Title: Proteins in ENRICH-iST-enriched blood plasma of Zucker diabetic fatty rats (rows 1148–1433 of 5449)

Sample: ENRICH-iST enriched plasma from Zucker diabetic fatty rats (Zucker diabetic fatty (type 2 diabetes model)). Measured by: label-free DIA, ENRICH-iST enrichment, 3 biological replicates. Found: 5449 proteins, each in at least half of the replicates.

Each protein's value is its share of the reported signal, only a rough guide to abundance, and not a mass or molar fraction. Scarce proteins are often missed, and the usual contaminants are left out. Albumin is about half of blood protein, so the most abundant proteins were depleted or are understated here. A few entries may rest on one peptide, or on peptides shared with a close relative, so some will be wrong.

- Sh3gl1 (Endophilin-A2); 54 ppm
- Ufl1 (E3 UFM1-protein ligase 1); 54 ppm
- Mcu (Calcium uniporter protein); 54 ppm
- Pon2 (Serum paraoxonase/arylesterase 2); 54 ppm
- Pafah1b2 (Platelet-activating factor acetylhydrolase IB subunit alpha2); 54 ppm
- Ppic (Peptidyl-prolyl cis-trans isomerase); 54 ppm
- Brox (BRO1 domain-containing protein BROX); 54 ppm
- Arfip1 (Arfaptin-1); 54 ppm
- Fam107b (Protein FAM107B); 54 ppm
- Atp6v1c1 (V-type proton ATPase subunit C 1); 54 ppm
- Map1a (Microtubule-associated protein 1A); 54 ppm
- Trap1 (Heat shock protein 75 kDa, mitochondrial); 54 ppm
- Mindy1 (Ubiquitin carboxyl-terminal hydrolase MINDY-1); 53 ppm
- Cnr2 (Cannabinoid receptor 2); 53 ppm
- Rab3d (GTP-binding protein Rab-3D); 53 ppm
- Esam (Endothelial cell-selective adhesion molecule); 53 ppm
- Prps1 (Ribose-phosphate pyrophosphokinase 1); 53 ppm
- Sugt1 (Protein SGT1 homolog); 53 ppm
- Vps4b (vesicle-fusing ATPase); 53 ppm
- Nptn (Neuroplastin); 53 ppm
- Ap3m1 (AP-3 complex subunit mu-1); 53 ppm
- Krt8 (Keratin, type II cytoskeletal 8); 53 ppm
- Stk4 (non-specific serine/threonine protein kinase); 53 ppm
- G3bp1 (G3BP stress granule assembly factor 1); 52 ppm
- Dync1i2 (Cytoplasmic dynein 1 intermediate chain 2); 52 ppm
- Eif4a1 (ATP-dependent RNA helicase); 52 ppm
- Szrd1 (SUZ RNA-binding domain-containing); 52 ppm
- Tpm2 (Tropomyosin beta chain); 52 ppm
- Myl1 (Myosin light chain 1/3, skeletal muscle isoform); 52 ppm
- Dnaja2 (DnaJ homolog subfamily A member 2); 52 ppm
- Serpinb2 (Plasminogen activator inhibitor 2 type A); 52 ppm
- Eea1 (Early endosome antigen 1); 52 ppm
- Psmd4 (26S proteasome non-ATPase regulatory subunit 4); 52 ppm
- Pfkm (ATP-dependent 6-phosphofructokinase, muscle type); 52 ppm
- Akap10 (A-kinase anchoring protein 10); 52 ppm
- Eef1g (Elongation factor 1-gamma); 52 ppm
- Lgals3 (Galectin-3); 52 ppm
- Gtpbp2 (GTP binding protein 2); 52 ppm
- Fkbp1a (Peptidyl-prolyl cis-trans isomerase FKBP1A); 52 ppm
- Zmpste24 (CAAX prenyl protease); 52 ppm
- Clpp (ATP-dependent Clp protease proteolytic subunit); 52 ppm
- As3mt (Arsenite methyltransferase); 52 ppm
- Tnfaip8 (TNF alpha induced protein 8); 52 ppm
- Gtpbp1 (GTP-binding protein 1); 52 ppm
- Snx17 (Sorting nexin-17); 51 ppm
- Atxn2l (Ataxin 2-like); 51 ppm
- Hsp90aa1 (Heat shock protein HSP 90-alpha); 51 ppm
- Ubash3b (Ubiquitin associated and SH3 domain containing, B); 51 ppm
- Myd88 (Myeloid differentiation primary response protein MyD88); 51 ppm
- ENSRNOG00000064886 (Ig-like domain-containing protein); 51 ppm
- Hbs1l (HBS1-like protein); 51 ppm
- Glrx (Glutaredoxin-1); 51 ppm
- Pigk (GPI-anchor transamidase); 51 ppm, seen in 2 of 3
- ENSRNOG00000071026 (Ig-like domain-containing protein); 51 ppm
- Pura (Transcriptional activator protein Pur-alpha); 51 ppm
- Spats2 (Spermatogenesis associated, serine-rich 2); 51 ppm
- Ppp2r1b (Serine/threonine-protein phosphatase 2A 65 kDa regulatory subunit A beta isoform); 51 ppm
- St6gal1 (Beta-galactoside alpha-2,6-sialyltransferase 1); 51 ppm
- Tmem245 (Transmembrane protein 245); 51 ppm
- Gsr (Glutathione reductase); 51 ppm
- Gucy1a1 (Guanylate cyclase soluble subunit alpha-1); 51 ppm
- Aprt (Adenine phosphoribosyltransferase); 51 ppm
- Fkbp11 (peptidylprolyl isomerase); 51 ppm
- Pi4ka (Phosphatidylinositol 4-kinase alpha); 51 ppm
- Auh (Methylglutaconyl-CoA hydratase, mitochondrial); 51 ppm
- Gsta3 (Glutathione S-transferase alpha-3); 50 ppm
- Sec11a (Signal peptidase complex catalytic subunit SEC11A); 50 ppm
- Asap2 (ArfGAP with SH3 domain, ankyrin repeat and PH domain 2); 50 ppm
- Fcn1 (Ficolin-1); 50 ppm
- Ppp3ca (Protein phosphatase 3 catalytic subunit alpha); 50 ppm
- Uso1 (General vesicular transport factor p115); 50 ppm
- Sumf2 (Sulfatase modifying factor 2); 50 ppm
- Coro1b (Coronin-1B); 50 ppm
- Fgfr1op2 (FGFR1 oncogene partner 2 homolog); 50 ppm
- Tm9sf3 (Transmembrane 9 superfamily member); 50 ppm
- Slc6a4 (Sodium-dependent serotonin transporter); 50 ppm
- Fth1 (Ferritin heavy chain); 50 ppm
- Hsdl1 (Inactive hydroxysteroid dehydrogenase-like protein 1); 50 ppm
- Ddx6 (DEAD-box helicase 6); 50 ppm
- Abcf1 (ATP-binding cassette sub-family F member 1); 50 ppm
- Fbln5 (Fibulin-5); 49 ppm
- Vamp5 (Vesicle-associated membrane protein 5); 49 ppm
- Nedd4 (E3 ubiquitin-protein ligase NEDD4); 49 ppm
- Mapk14 (Mitogen-activated protein kinase 14); 49 ppm
- Ppme1 (Protein phosphatase methylesterase 1); 49 ppm
- Cdk5rap3 (CDK5 regulatory subunit-associated protein 3); 49 ppm
- Dnajb11 (DnaJ homolog subfamily B member 11); 49 ppm
- Golgb1 (Golgin B1); 49 ppm
- Ndufb10 (NADH dehydrogenase [ubiquinone] 1 beta subcomplex subunit 10); 49 ppm
- Gsk3b (Glycogen synthase kinase-3 beta); 49 ppm
- Tpst2 (Protein-tyrosine sulfotransferase 2); 49 ppm
- RGD1562178 (Adenylate kinase 2, mitochondrial); 49 ppm
- Rad23b (UV excision repair protein RAD23 homolog B); 49 ppm
- Cpne1 (Copine-1); 49 ppm
- Uqcrb (Cytochrome b-c1 complex subunit 7); 49 ppm
- Gypc (Glycophorin-C); 49 ppm
- Paip2 (Polyadenylate-binding protein-interacting protein 2); 49 ppm
- Sfxn1 (Sideroflexin-1); 49 ppm
- Pkdcc (Protein kinase domain containing, cytoplasmic); 49 ppm
- Psmd8 (26S proteasome non-ATPase regulatory subunit 8); 49 ppm
- Ergic1 (Endoplasmic reticulum-Golgi intermediate compartment protein); 49 ppm
- Vars1 (Valine--tRNA ligase); 49 ppm
- Msto1 (Misato mitochondrial distribution and morphology regulator 1); 49 ppm
- Dars1 (Aspartate--tRNA ligase, cytoplasmic); 48 ppm
- Trappc3 (Trafficking protein particle complex subunit 3); 48 ppm
- Vps4a (Vacuolar protein sorting-associated protein 4A); 48 ppm
- Rock2 (Rho-associated protein kinase 2); 48 ppm
- Ndufc2 (NADH dehydrogenase [ubiquinone] 1 subunit C2); 48 ppm
- Manf (Mesencephalic astrocyte-derived neurotrophic factor); 48 ppm
- Scarb1 (Scavenger receptor class B member 1); 48 ppm
- Ctsd (Cathepsin D); 48 ppm
- Adam10 (Disintegrin and metalloproteinase domain-containing protein 10); 48 ppm
- Rcn1 (Reticulocalbin 1); 48 ppm
- Cct6a (Chaperonin containing TCP1 subunit 6A); 48 ppm
- Gda (Guanine deaminase); 48 ppm
- Nedd8 (Ubiquitin-like protein NEDD8); 48 ppm
- Ganab (Glucosidase II alpha subunit); 48 ppm
- Picalm (Phosphatidylinositol-binding clathrin assembly protein); 48 ppm
- Slc12a2 (Solute carrier family 12 member 2); 48 ppm
- Shroom4 (Shroom family member 4); 48 ppm
- Prkaca (cAMP-dependent protein kinase catalytic subunit alpha); 48 ppm
- Pcca (Propionyl-CoA carboxylase alpha chain, mitochondrial); 47 ppm
- Tns1 (Tensin 1); 47 ppm
- Pygl (Glycogen phosphorylase, liver form); 47 ppm
- Tmem258b (Transmembrane protein 258); 47 ppm
- Rps14 (Small ribosomal subunit protein uS11); 47 ppm
- S100a9 (Protein S100-A9); 47 ppm
- Eif2ak4 (eIF-2-alpha kinase GCN2); 47 ppm, seen in 2 of 3
- Acaca (Acetyl-CoA carboxylase 1); 47 ppm
- Wdr44 (WD repeat-containing protein 44); 47 ppm
- Nt5c3a (5'-nucleotidase); 47 ppm
- Ctbs (Di-N-acetylchitobiase); 47 ppm
- Ilvbl (2-hydroxyacyl-CoA lyase 2); 47 ppm
- Psmd9 (26S proteasome non-ATPase regulatory subunit 9); 47 ppm
- Ripor3 (RIPOR family member 3); 47 ppm
- Rps26 (Small ribosomal subunit protein eS26); 47 ppm
- Bzw1 (eIF5-mimic protein 2); 46 ppm
- Rpl4 (Large ribosomal subunit protein uL4); 46 ppm
- Hint1 (Adenosine 5'-monophosphoramidase HINT1); 46 ppm
- Por (NADPH--cytochrome P450 reductase); 46 ppm
- Dipk2b (Divergent protein kinase domain 2B); 46 ppm
- Ampd2 (AMP deaminase 2); 46 ppm
- B4galt5 (Beta-1,4-galactosyltransferase); 46 ppm
- Ndufa3 (NADH dehydrogenase [ubiquinone] 1 alpha subcomplex subunit 3); 46 ppm
- Msi2 (Musashi RNA-binding protein 2); 46 ppm
- Brk1 (BRICK1 subunit of SCAR/WAVE actin nucleating complex); 46 ppm
- Acad11 (Acyl-CoA dehydrogenase family member 11); 46 ppm
- Ache (Acetylcholinesterase); 46 ppm
- Hspa4 (Heat shock 70 kDa protein 4); 46 ppm
- Abhd4 (Abhydrolase domain containing 4, N-acyl phospholipase B); 46 ppm
- Eif5b (Eukaryotic translation initiation factor 5B); 46 ppm
- Napg (NSF attachment protein gamma); 46 ppm
- Aldh6a1 (Methylmalonate-semialdehyde/malonate-semialdehyde dehydrogenase [acylating], mitochondrial); 46 ppm
- Cacybp (Calcyclin-binding protein); 46 ppm
- Svep1 (Sushi, von Willebrand factor type A, EGF and pentraxin domain-containing protein 1); 46 ppm
- Fkbp3 (peptidylprolyl isomerase); 46 ppm
- Strn3 (Striatin-3); 46 ppm
- Aimp1 (Aminoacyl tRNA synthetase complex-interacting multifunctional protein 1); 46 ppm
- Nploc4 (Nuclear protein localization protein 4 homolog); 46 ppm
- Eif3k (Eukaryotic translation initiation factor 3 subunit K); 45 ppm
- Eps15 (Epidermal growth factor receptor pathway substrate 15); 45 ppm
- Cfd (Complement factor D); 45 ppm
- Tgfb1i1 (Transforming growth factor beta-1-induced transcript 1 protein); 45 ppm
- Eml1 (Echinoderm microtubule-associated protein-like 1); 45 ppm
- Ostc (Oligosaccharyltransferase complex subunit OSTC); 45 ppm
- Ahsa2 (Activator of HSP90 ATPase homolog 2); 45 ppm
- ENSRNOG00000064415 (Ig-like domain-containing protein); 45 ppm
- Tial1 (Tia1 cytotoxic granule-associated RNA binding protein-like 1); 45 ppm
- Sumo3 (Small ubiquitin-related modifier 3); 45 ppm
- AABR07065808.1 (Ig-like domain-containing protein); 45 ppm
- Aak1 (AP2-associated protein kinase 1); 45 ppm
- Ppfia1 (PTPRF interacting protein alpha 1); 45 ppm
- Q62713 (Neutrophil antibiotic peptide NP-3A); 45 ppm
- Sh3bp1 (SH3 domain-binding protein 1); 45 ppm
- Icoslg (Inducible T-cell co-stimulator ligand); 45 ppm
- Adamtsl4 (ADAMTS-like protein 4); 45 ppm
- Nhlrc3 (NHL repeat containing 3); 45 ppm
- Lgals2 (Galectin-2); 44 ppm
- Rplp2 (Large ribosomal subunit protein P2); 44 ppm
- Sell (L-selectin); 44 ppm
- Igf1 (Insulin-like growth factor 1); 44 ppm
- Sh3glb1 (Endophilin-B1); 44 ppm
- Casp3 (Caspase-3); 44 ppm
- Lima1 (LIM domain and actin-binding protein 1); 44 ppm
- Cc2d1b (Coiled-coil and C2 domain-containing protein 1B); 44 ppm
- Rab5a (Ras-related protein Rab-5A); 44 ppm
- Sec31a (Protein transport protein Sec31A); 44 ppm
- ENSRNOG00000067007 (UBC core domain-containing protein); 44 ppm
- Ndufa12 (NADH dehydrogenase [ubiquinone] 1 alpha subcomplex subunit 12); 44 ppm
- Atp5mpl (ATP synthase subunit ATP5MPL, mitochondrial); 44 ppm
- Fstl1 (Follistatin-related protein 1); 44 ppm
- Mesd (LRP chaperone MESD); 44 ppm
- Kcna3 (Potassium voltage-gated channel subfamily A member 3); 44 ppm
- Ndufs3 (NADH dehydrogenase [ubiquinone] iron-sulfur protein 3, mitochondrial); 44 ppm
- Mfge8 (Lactadherin); 43 ppm
- Eif4ebp1 (Eukaryotic translation initiation factor 4E-binding protein 1); 43 ppm
- Sla2 (Src-like-adaptor 2); 43 ppm
- Plp1 (Myelin proteolipid protein); 43 ppm
- Arrb1 (Beta-arrestin-1); 43 ppm
- Ndufb8 (NADH dehydrogenase [ubiquinone] 1 beta subcomplex subunit 8, mitochondrial); 43 ppm
- Bcl2l1 (Bcl-2-like protein 1); 43 ppm
- Cdipt (CDP-diacylglycerol--inositol 3-phosphatidyltransferase); 43 ppm
- Psmf1 (Proteasome inhibitor PI31 subunit); 43 ppm
- Cr2 (Complement C3d receptor 2); 43 ppm
- Tst (Thiosulfate sulfurtransferase); 43 ppm
- Tor4a (Torsin family 4, member A); 43 ppm
- Plpbp (Pyridoxal phosphate homeostasis protein); 43 ppm
- Tcea1 (Transcription elongation factor A protein 1); 43 ppm
- Nudc (Nuclear migration protein nudC); 43 ppm
- Uaca (Uveal autoantigen with coiled-coil domains and ankyrin repeats); 43 ppm
- Yod1 (Ubiquitin thioesterase OTU1); 43 ppm
- Plec (Plectin); 43 ppm
- Naca (Nascent polypeptide associated complex subunit alpha); 43 ppm
- Thbs4 (Thrombospondin-4); 43 ppm
- Rab38 (Ras-related protein Rab); 43 ppm
- Cds2 (Phosphatidate cytidylyltransferase 2); 43 ppm
- Psme2 (Proteasome activator complex subunit 2); 43 ppm
- Mtdh (Protein LYRIC); 43 ppm
- Rras (Ras-related protein R-Ras); 43 ppm
- Slc30a1 (Proton-coupled zinc antiporter SLC30A1); 43 ppm
- Ophn1 (Oligophrenin-1); 42 ppm
- Dpp7 (Dipeptidyl peptidase 2); 42 ppm
- Srgap2 (SLIT-ROBO Rho GTPase-activating protein 2); 42 ppm
- Ethe1 (ETHE1, persulfide dioxygenase); 42 ppm
- Iqgap1 (IQ motif containing GTPase activating protein 1); 42 ppm
- Rps25 (Small ribosomal subunit protein eS25); 42 ppm
- Ufd1 (Ubiquitin recognition factor in ER-associated degradation protein 1); 42 ppm
- Skp1 (S-phase kinase-associated protein 1); 42 ppm
- Mapkapk2 (non-specific serine/threonine protein kinase); 42 ppm
- Ap1b1 (AP-1 complex subunit beta-1); 42 ppm
- Mat1a (S-adenosylmethionine synthase isoform type-1); 42 ppm
- RT1-M2 (MHC class Ib antigen); 42 ppm
- Triobp (TRIO and F-actin binding protein); 42 ppm
- Slc1a4 (Amino acid transporter); 42 ppm
- Ndufs8 (NADH dehydrogenase [ubiquinone] iron-sulfur protein 8, mitochondrial); 42 ppm
- Cpt2 (Carnitine O-palmitoyltransferase 2, mitochondrial); 42 ppm
- Btd (Biotinidase); 42 ppm
- Rps4x (Small ribosomal subunit protein eS4); 42 ppm
- Dock8 (Dedicator of cytokinesis 8); 42 ppm
- Rabgap1 (RAB GTPase activating protein 1); 42 ppm
- Hnrnph3 (Heterogeneous nuclear ribonucleoprotein H3); 42 ppm
- Spon2 (Spondin-2); 41 ppm
- Cpne3 (Copine 3); 41 ppm
- Caprin1 (Caprin-1); 41 ppm
- ENSRNOG00000067551 (Ig-like domain-containing protein); 41 ppm
- LOC100360848 (Ig-like domain-containing protein); 41 ppm
- Galns (N-acetylgalactosamine-6-sulfatase); 41 ppm
- Nt5dc2 (5'-nucleotidase domain-containing protein 2); 41 ppm
- Q00715 (Histone H2B type 1); 41 ppm
- Arl8a (ADP-ribosylation factor like GTPase 8A); 41 ppm
- Itpkb (Inositol-trisphosphate 3-kinase B); 41 ppm
- Enpp4 (Ectonucleotide pyrophosphatase/phosphodiesterase 4); 41 ppm
- Cmahp (Cytidine monophosphate-N-acetylneuraminic acid hydroxylase); 41 ppm
- Rab21 (Ras-related protein Rab-21); 41 ppm
- Rhob (Rho-related GTP-binding protein RhoB); 41 ppm
- Rexo2 (Oligoribonuclease, mitochondrial); 41 ppm
- Cbl (E3 ubiquitin-protein ligase CBL); 41 ppm
- Homer3 (Homer protein homolog 3); 41 ppm
- Elavl1 (ELAV-like protein 1); 40 ppm
- Sec62 (Translocation protein SEC62); 40 ppm
- Ptk2 (Focal adhesion kinase 1); 40 ppm
- Emc8 (ER membrane protein complex subunit 8); 40 ppm
- Gpsm3 (G-protein-signaling modulator 3); 40 ppm
- Ap1m1 (AP-1 complex subunit mu-1); 40 ppm
- Gas2l1 (Growth arrest-specific 2 like 1); 40 ppm
- Ppp3r1 (Calcineurin subunit B type 1); 40 ppm
- Atp6v0a1 (V-type proton ATPase 116 kDa subunit a 1); 40 ppm
- Slc25a11 (Mitochondrial 2-oxoglutarate/malate carrier protein); 40 ppm
- Mepe (Matrix extracellular phosphoglycoprotein); 40 ppm
- Efr3a (EFR3 homolog A); 40 ppm
- Copa (Coatomer subunit alpha); 40 ppm
- Lrch4 (Leucine rich repeats and calponin homology domain containing 4); 40 ppm
- Srgn (Serglycin); 40 ppm
- Ahcy (Adenosylhomocysteinase); 40 ppm
- Metap2 (Methionine aminopeptidase 2); 40 ppm
- Angptl8 (Angiopoietin-like 8); 39 ppm
- Ybx3 (Y-box-binding protein 3); 39 ppm
- Sgta (Small glutamine-rich tetratricopeptide repeat-containing protein alpha); 39 ppm
- Smap1 (Small ArfGAP 1); 39 ppm
- Pam (Peptidylglycine alpha-amidating monooxygenase); 39 ppm
- Aldh18a1 (Delta-1-pyrroline-5-carboxylate synthase); 39 ppm
- Psmc3 (26S proteasome regulatory subunit 6A); 39 ppm
- Tsg101 (Tumor susceptibility gene 101 protein); 39 ppm
- Atp6v1a (H(+)-transporting two-sector ATPase); 39 ppm
- Nars1 (asparagine--tRNA ligase); 39 ppm
- Tpp2 (Tripeptidyl-peptidase 2); 39 ppm